Protein content of whole forepaws from wild-type mice [1-452 of 1810]

Whole forepaws were taken from wild-type mice and homogenized in full, so the sample includes skin, dermis, skeletal muscle, tendon and blood. These animals served as healthy controls for a mouse model of recessive dystrophic epidermolysis bullosa. In that model, reduced collagen VII makes the skin fragile, and repeated injury gradually leads to fibrotic fusion of the digits.

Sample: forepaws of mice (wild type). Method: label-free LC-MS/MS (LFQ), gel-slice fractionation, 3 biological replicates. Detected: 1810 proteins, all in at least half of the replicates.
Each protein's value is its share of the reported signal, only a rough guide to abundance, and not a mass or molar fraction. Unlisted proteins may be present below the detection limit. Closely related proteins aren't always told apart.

gene name	amount (%)	found in
Alb	5.7	3/3
Krt10	4.4	3/3
Krt2	4.3	3/3
Hbb-b1	3.9	3/3
Hba	3.6	3/3
Krt1	3	3/3
Col1a1	2.9	3/3
Col1a2	2.2	3/3
Myl11	2.1	3/3
Myh1	2	3/3
Vim	1.9	3/3
H4c1	1.6	3/3
Col6a3	1.3	3/3
Actg1	1.3	3/3
Tpm1	1.2	3/3
Krt86	1.2	3/3
Hist1h2bp/H2bc12/H2bc4/…	1.2	3/3
H2ac20/Hist2h2aa1	1.1	3/3
Lmna	1.1	3/3
Myl1	1.1	3/3
Pvalb	1	3/3
Mb	1	3/3
Calm4	1	3/3
Lgals7	0.85	3/3
Krt5	0.8	3/3
Ppia	0.74	3/3
Krt34	0.73	3/3
Rps27a/Uba52/Ubb/…	0.73	3/3
H1-2	0.67	3/3
Dcn	0.67	3/3
Krt14	0.66	3/3
Gm20425	0.65	3/3
Flg	0.65	3/3
Apoa1	0.63	3/3
Anxa2	0.55	3/3
Ahnak	0.54	3/3
Lum	0.54	3/3
Tnnt3	0.52	3/3
Acta1	0.51	3/3
Col6a1	0.5	3/3
Ca3	0.49	3/3
Myl6b	0.46	3/3
S100a4	0.43	3/3
Serpina1c/Serpina1a	0.42	3/3
Aldoa	0.4	3/3
Tpm2	0.39	3/3
Col6a2	0.38	3/3
Calm1	0.38	3/3
Krtap6-5	0.38	3/3
Gapdh	0.36	3/3
H3c2/H3c1	0.35	3/3
Fam25a	0.34	3/3
Ttr	0.33	3/3
Cfl1	0.33	3/3
Hmgb1	0.32	3/3
Anxa5	0.32	3/3
Dbi	0.31	3/3
Eef1a1	0.3	3/3
Fabp5	0.3	3/3
Sod1	0.29	3/3
Ckm	0.28	3/3
Mbp	0.28	3/3
Prdx1	0.27	3/3
Krtap13-1	0.27	3/3
Krt9	0.26	3/3
Tuba1c	0.25	3/3
Rplp2	0.23	3/3
Ldha	0.23	3/3
Myh2	0.23	3/3
Hspb1	0.23	3/3
Sfn	0.23	3/3
Nme2	0.23	3/3
Mpz	0.22	3/3
Krt15	0.22	3/3
Sbsn	0.22	3/3
Ywhaz	0.21	3/3
Tpi1	0.21	3/3
S100a6	0.21	3/3
Krt33a	0.21	3/3
Tnnc2	0.21	3/3
Lgals1	0.2	3/3
Prelp	0.19	3/3
Krt6b	0.19	3/3
Apoa2	0.19	3/3
Eno1	0.18	3/3
Aspn	0.18	3/3
Fabp4	0.18	3/3
Atp5f1b	0.18	3/3
H1-5	0.17	3/3
Krt16	0.17	3/3
Myl6	0.17	3/3
Krt24	0.17	3/3
Anxa1	0.17	3/3
Tagln2	0.17	3/3
Krtap15-1	0.17	3/3
Krtap19-5	0.17	3/3
Atox1	0.16	3/3
Krt17	0.16	3/3
Gstm1	0.16	3/3
Lgals3	0.16	3/3
Tubb4b/Tubb4a	0.16	3/3
Ftl1	0.16	3/3
Atp5f1a	0.16	3/3
S100a11	0.15	3/3
Eef2	0.15	3/3
Pkm	0.15	3/3
Ywhae	0.15	3/3
Col4a2	0.15	3/3
Tppp3	0.15	3/3
Ogn	0.15	3/3
Krtap11-1	0.15	3/3
Hnrnpa2b1	0.15	3/3
Serpina3k	0.15	3/3
Krt87	0.14	3/3
Ahsg	0.14	3/3
Krtap22-2	0.14	3/3
Mif	0.14	3/3
Fhl1	0.14	3/3
Rbm3	0.13	3/3
Krtap19-3	0.13	3/3
Krt83	0.13	3/3
Fmod	0.13	3/3
Fth1	0.13	3/3
Eno3	0.13	3/3
Rps19	0.13	3/3
Hspe1	0.12	3/3
Hspa8	0.12	3/3
Obp1a	0.12	3/3
Dpt	0.12	3/3
Krtap7-1	0.12	3/3
Tnxb	0.12	3/3
Tnni2	0.12	3/3
Hrnr	0.11	3/3
Pdia3	0.11	3/3
Pebp1	0.11	3/3
Ak1	0.11	3/3
Dsp	0.11	3/3
Mdh2	0.11	3/3
Hmgb2	0.11	3/3
Slc25a5	0.11	3/3
Prdx5	0.11	3/3
H1-4	0.11	3/3
Pgam1	0.11	3/3
Krt33b	0.1	3/3
Serpina1b	0.1	3/3
Comp	0.1	3/3
Hsp90ab1	0.099	3/3
Actn2	0.098	3/3
Hnrnpa3	0.097	3/3
Ptma	0.093	3/3
Cavin1	0.093	3/3
Rpl23a	0.092	3/3
Apoa4	0.092	3/3
Tpm3-rs7	0.09	3/3
Prdx2	0.09	3/3
Pgam2	0.089	3/3
Pzp	0.087	3/3
Tagln	0.087	3/3
Ppib	0.086	3/3
Cycs	0.083	3/3
Cox5a	0.082	3/3
Bgn	0.082	3/3
Txn	0.082	3/3
Myh4	0.081	3/3
H2ac21	0.081	3/3
Rps25	0.08	3/3
Rps21	0.08	3/3
Pfn1	0.08	3/3
Arf1/Arf3	0.08	3/3
Atg3	0.08	2/3
Rps28	0.079	3/3
Mdh1	0.079	3/3
Pdlim5	0.078	3/3
Rps12	0.078	3/3
S100a10	0.078	3/3
Tpm4	0.077	3/3
Cryab	0.077	3/3
Eif5a	0.076	3/3
Rpl22	0.075	3/3
Krt79	0.074	3/3
Pgk1	0.074	3/3
Flg2	0.074	3/3
Dstn	0.073	3/3
Krt31	0.073	3/3
H2az2/H2az1	0.072	3/3
S100a14	0.071	3/3
Arhgdia	0.071	3/3
Atp5pd	0.071	3/3
Actn4	0.071	3/3
Tpm3	0.07	3/3
Cpa3	0.07	3/3
Vdac1	0.07	3/3
Mgp	0.07	3/3
Crip1	0.07	3/3
Tchh	0.069	3/3
Uqcrb	0.068	3/3
Myh9	0.068	3/3
Fn1	0.067	3/3
Rps18	0.067	3/3
Gm1553	0.067	3/3
Myl12a	0.066	3/3
Scgb1b2	0.065	3/3
Gsn	0.065	3/3
Rps9	0.064	3/3
Got2	0.064	3/3
Rps13	0.064	3/3
H2ac12/H2ac15/Hist1h2af/…	0.064	3/3
Mcpt4	0.064	3/3
Prdx6	0.063	3/3
Rpl31	0.062	3/3
Csrp1	0.062	3/3
Rps7	0.062	3/3
H1-0	0.062	3/3
Echdc1	0.061	3/3
Hspa5	0.058	3/3
Tnnc1	0.058	3/3
Prg4	0.057	3/3
Myh7	0.057	3/3
Vcp	0.056	3/3
Tkt	0.055	3/3
Mcam	0.055	3/3
Prpf40a	0.055	2/3
Rack1	0.054	3/3
Col12a1	0.054	3/3
Myh8	0.054	3/3
Cyb5a	0.054	3/3
Scp2	0.054	3/3
Flna	0.053	3/3
Ncl	0.052	3/3
Rpl11	0.052	3/3
Rap1b	0.052	3/3
Jup	0.051	3/3
Rps4x	0.051	3/3
Ehd2	0.05	3/3
Plec	0.05	3/3
Psap	0.05	3/3
Krt71	0.049	3/3
Atp5po	0.049	3/3
Tgfbi	0.049	3/3
Rps20	0.048	3/3
Rps10	0.048	3/3
Rpl27	0.048	3/3
Hpx	0.047	3/3
Rps15a	0.047	3/3
P4hb	0.047	3/3
Ca2	0.046	3/3
Rps14	0.046	3/3
Gpi	0.045	3/3
S100a13	0.045	3/3
Krt85	0.045	3/3
Tpt1	0.045	3/3
Rps3	0.045	3/3
Eif4a1	0.045	3/3
Atp5pf	0.043	3/3
Alpl	0.043	3/3
Rab11b/Rab11a	0.042	3/3
Obp1b	0.042	3/3
Krt6a	0.041	3/3
Glo1	0.041	3/3
Csta	0.041	3/3
Serpinb6	0.041	3/3
Rpl6	0.04	3/3
Fbn1	0.04	3/3
Des	0.04	3/3
Scgb2b2	0.04	3/3
Dmkn	0.039	3/3
Gm5938	0.039	3/3
Rpl12	0.039	3/3
Hnrnpk	0.039	3/3
Rpl7a	0.038	3/3
Mfap5	0.038	3/3
Atp5f1d	0.038	3/3
Cav1	0.038	3/3
Pygm	0.038	3/3
Anxa4	0.038	3/3
Banf1	0.038	3/3
Arpc4	0.038	3/3
Got1	0.038	3/3
Rps8	0.038	3/3
Rps11	0.038	3/3
Rps17	0.037	3/3
Scgb1b11	0.037	3/3
Rpl18	0.037	3/3
Rac1/Rac3	0.037	3/3
Sptan1	0.037	3/3
Actbl2	0.036	3/3
Sh3bgrl3	0.036	3/3
C3	0.036	3/3
Hnrnpa1	0.036	3/3
Ces1c	0.036	3/3
Serpina1e	0.036	3/3
Ldb3	0.036	3/3
Fga	0.036	3/3
Atp5f1e	0.036	3/3
Hint1	0.036	3/3
Rpl7	0.035	3/3
Krtap2-4	0.035	3/3
Rps3a	0.035	3/3
Rpl35	0.035	3/3
Hspb6	0.035	3/3
Serpinb5	0.035	3/3
Hnrnpab	0.035	3/3
Gpx1	0.035	3/3
Rpl14	0.035	3/3
Hsp90b1	0.035	3/3
Serpinh1	0.034	3/3
Ywhab	0.034	3/3
Glud1	0.034	3/3
Rpsa	0.034	3/3
Krtap3-1/Krtap3-2	0.034	2/3
Snx3	0.034	3/3
Cltc	0.034	3/3
Rps2	0.034	3/3
Col5a3	0.033	2/3
Ube2l3	0.033	3/3
H1-1	0.033	3/3
Ctsd	0.033	3/3
Atp5me	0.033	3/3
Ywhag	0.033	3/3
Aco2	0.032	3/3
Myl2	0.032	3/3
Ywhah	0.032	3/3
Rpl24	0.032	3/3
Krt35	0.032	3/3
Rpl27a	0.032	3/3
Myoz1	0.032	3/3
Park7	0.032	3/3
Serpinc1	0.031	3/3
Cyb5r3	0.031	3/3
Uqcrfs1	0.031	3/3
Rpl23	0.031	3/3
Rps6	0.031	3/3
Rps16	0.031	3/3
Serpinb6d	0.031	3/3
Ahnak2	0.031	3/3
Serpina1d	0.031	3/3
Eppk1	0.03	3/3
Krt25	0.03	3/3
Col5a2	0.03	3/3
Atp5f1c	0.029	3/3
Cox6b1	0.029	3/3
Mup14	0.029	3/3
Col5a1	0.029	3/3
Cox7a2	0.029	3/3
Srsf2	0.029	3/3
Scgb2b20	0.029	3/3
Dpysl2	0.029	3/3
Rpl13	0.029	3/3
Ddt	0.029	3/3
Chchd3	0.029	3/3
Rpl34	0.028	3/3
Msn	0.028	3/3
Ndufa4	0.028	3/3
Krtap13	0.028	3/3
Cs	0.028	3/3
Postn	0.028	3/3
Txndc17	0.028	3/3
Cox6c	0.028	3/3
Gpx3	0.028	3/3
Rplp1	0.028	3/3
Vcl	0.028	3/3
Adipoq	0.027	3/3
Erh	0.027	3/3
Cox5b	0.027	3/3
Chad	0.027	3/3
Rpl10a	0.027	3/3
Cdc42	0.027	3/3
F13a1	0.027	3/3
Sncg	0.027	3/3
Eef1d	0.027	3/3
Krt77	0.027	3/3
Vat1	0.027	3/3
Rpl8	0.027	3/3
Apoe	0.026	3/3
Rpl21	0.026	3/3
Ran	0.026	3/3
Calr	0.026	3/3
Col3a1	0.026	3/3
Casq1	0.026	3/3
Rps24	0.026	3/3
S100a3	0.026	3/3
Myl3	0.025	3/3
Gc	0.025	3/3
Cdsn	0.025	3/3
Hnrnpd	0.025	3/3
Psma7	0.025	3/3
Rplp0	0.025	3/3
Aldh3a1	0.025	3/3
Anxa8	0.024	3/3
Aldh2	0.024	3/3
Sumo2	0.024	3/3
Inmt	0.024	3/3
Prdx4	0.024	3/3
Rpl38	0.024	3/3
Serpinb1a	0.024	3/3
Srsf3	0.023	3/3
Sh3bgrl	0.023	3/3
Rps26	0.023	3/3
Gdi2	0.023	3/3
Anxa6	0.023	3/3
Fgg	0.023	3/3
Dsg1a	0.023	3/3
Rpl29	0.023	3/3
Ube2n	0.023	3/3
Cox4i1	0.023	3/3
Psma1	0.023	3/3
Myh11	0.022	3/3
Rpl26	0.022	3/3
Blvrb	0.022	3/3
Etfa	0.022	3/3
Eef1g	0.022	3/3
Atp6v1g1	0.022	3/3
Etfb	0.022	3/3
Tubb5	0.022	3/3
Serbp1	0.022	3/3
Dynll1	0.022	3/3
Capg	0.022	3/3
Cstb	0.021	3/3
Dsc1	0.021	3/3
Csrp3	0.021	3/3
Uqcrh	0.021	3/3
Srsf1	0.021	3/3
Thy1	0.021	3/3
Crip2	0.02	3/3
Gstp1/Gstp2	0.02	3/3
Arpc2	0.02	3/3
Ptms	0.02	3/3
Slc25a4	0.02	3/3
Psma6	0.02	3/3
Rpl35a	0.02	3/3
Rab7a	0.02	3/3
Ube2v2/Ube2v1	0.02	3/3
Mustn1	0.02	3/3
Alyref/Alyref2	0.02	3/3
Psmb5	0.02	3/3
Atp5mg	0.02	3/3
Cotl1	0.02	3/3
Uqcrc2	0.019	3/3
Hspd1	0.019	3/3
Hnrnpu	0.019	3/3
Vdac2	0.019	3/3
Hspa1a/Hspa1b	0.019	3/3
Rpl17	0.019	3/3
Uqcr10	0.019	3/3
Rab1a	0.019	3/3
Anp32a	0.018	3/3
Arpc3	0.018	3/3
Gsto1	0.018	3/3
Cd9	0.018	3/3
Rhoa	0.018	3/3
Ctsb	0.018	3/3
Ndufs6	0.018	3/3

Several tissues dominate the top of the list. Epidermal keratins (Krt1, Krt2, Krt10, Krt5, Krt14) and filaggrin represent the skin surface, cuticular hair keratins such as Krt86 and Krt34 come from the fur, and collagens I and VI represent the dermis. Fast skeletal muscle proteins (Myh1, parvalbumin, troponin T3), the muscle oxygen carrier myoglobin, and the blood proteins albumin and hemoglobin are also abundant, so the profile reflects the whole paw rather than skin alone. Values are each protein's share of the total signal in the sample, not absolute amounts.